== SYNRG Synergin gamma, Macaca mulatta ==

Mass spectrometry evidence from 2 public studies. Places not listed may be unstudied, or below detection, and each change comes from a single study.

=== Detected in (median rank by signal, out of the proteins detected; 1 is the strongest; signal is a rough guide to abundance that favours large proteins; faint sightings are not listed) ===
adrenal gland	no. 200 of 7100 (1 study)
ovary	no. 170 of 4400 (1 study)
ileocecum	no. 200 of 5300 (1 study)
cecum	no. 280 of 6500 (1 study)
thyroid gland	no. 520 of 5000 (1 study)
fallopian tube	no. 830 of 6400 (1 study)
pituitary gland	no. 910 of 7200 (1 study)
skin of back	no. 790 of 5300 (1 study)
thymus	no. 1500 of 6800 (1 study)
uterus	no. 1400 of 4800 (1 study)
supramarginal gyrus	no. 2400 of 6200 (1 study)
hippocampus	no. 2900 of 5800 (1 study)
frontal pole	no. 3100 of 6000 (1 study)
lung	no. 3500 of 6200 (1 study)
hypothalamus	no. 3500 of 6100 (1 study)
superior temporal gyrus	no. 3500 of 6000 (1 study)
spleen	no. 3900 of 6400 (1 study)
stomach	no. 4200 of 6600 (1 study)

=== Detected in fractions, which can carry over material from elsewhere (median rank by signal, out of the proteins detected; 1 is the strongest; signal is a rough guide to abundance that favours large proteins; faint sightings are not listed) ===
prefrontal cortex, heat-stable fraction	no. 310 of 1200 (1 study)